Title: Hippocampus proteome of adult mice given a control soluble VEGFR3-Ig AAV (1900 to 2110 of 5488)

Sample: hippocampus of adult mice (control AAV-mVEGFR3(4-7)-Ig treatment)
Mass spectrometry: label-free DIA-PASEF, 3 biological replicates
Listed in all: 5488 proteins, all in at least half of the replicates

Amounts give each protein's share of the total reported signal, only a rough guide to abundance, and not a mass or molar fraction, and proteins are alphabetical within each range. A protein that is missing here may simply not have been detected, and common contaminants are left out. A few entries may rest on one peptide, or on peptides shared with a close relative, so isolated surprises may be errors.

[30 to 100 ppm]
Abhd14b; Acaa1a; Acot11; Acot9; Acsl3; Actn2; Adam23; Adcy9.
Adgrl3; Adprs; Adsl; Agpat3; Ahcyl2; Akap1; Akap12; Aldh1a7/Aldh1a1.
Angel2; Ankfy1; Anxa2; Apeh; Aplp1; Aplp2; Araf; Arhgap35.
Atxn2l; Begain; Brsk1; Bub3; Bzw2; Cacnb3; Cacng2; Cat.
Ccar2; Ccdc177; Ccny; Cdk17; Cep170b; Chmp1a; Chmp7; Chp1.
Ciao1; Cnpy3; Cntn2; Comt; Comtd1; Coq3; Coq7; Coro1b.
Coro2a; Cpne2; Cpox; Cryzl1; Csnk1d; Ctsl; Dcaf7; Dctn5.
Dmac2l; Dmd; Dnajb11; Dnajc11; Drg1; Eif3b; Eif4e; Eif4g2.
Eif6; Elmo2; Emc8; Enpp5; Entpd2; Eps15l1; Faim2; Fbl.
Fbxo41; Fkbp8; Fyn; Gabbr1; Gabra1; Gabra5; Gabrb2; Gad1.
Gak; Gart; Gga1; Gltp; Gmppb; Gng13; Gpc4; Gpcpd1.
Gpsm1; Grip1; Gripap1; Grk2; Grm7; Gss; Gtpbp1; H1-0.
H1-5; Habp4; Hdlbp; Hras; Hsd17b4; Hspg2; Hycc2; Ikbkg.
Isca2; Itm2c; Itpk1; Kctd4; Kif5b; Klc2; Kpna4; Ksr1.
Larp1; Lman2l; Lrrc59; Lrrc8a; Lsm4; Luzp1; Mcee; Memo1.
Micu3; Mtdh; Myh14; Myo5b/Myo5a; Myo6; Nae1; Nans; Nceh1.
Ncoa5; Ncs1; Nedd4; Nid2; Nmt1; Nrdc; Nucb2; Nutf2.
Ocrl; Oplah; Osbpl8; Ostf1; Pank4; Pbdc1; Pcyox1l; Pdap1.
Pdcd10; Pdk2; Pdlim5; Pgam5; Phf20l1; Pip4k2a; Pip4k2c; Plxnb2.
Pmpcb; Pon2; Ppih; Ppp2cb; Ppp2r5b; Ppp2r5c; Prkaa1; Psmd13.
Psmd14; Ptpra; Qars1; Rab3gap2; Rabgap1; Rabif; Ranbp9; Rars1.
Rdh14; Rem2; Reps2; Rmdn3; Rnf7; Rpl10; Rpl10a; Rpl19.
Rps15; Rragd/Rragc; Sart3; Scamp4; Scoc; Sdr39u1; Selenbp1; Sh3gl3.
Slc25a13; Slc25a18; Slc25a46; Slc30a3; Slc38a3; Slc39a10; Slc39a6; Slc44a1.
Smarcc1/Smarcc2; Srsf5; Stk39; Stt3b; Tapt1; Tinagl1; Tmsb4x; Tp53bp1.
Tppp3; Tsg101; Tsn; Tsr2; Uba3; Ufd1; Vcpip1; Vps25.
Vps50; Wipf2; Wipi2.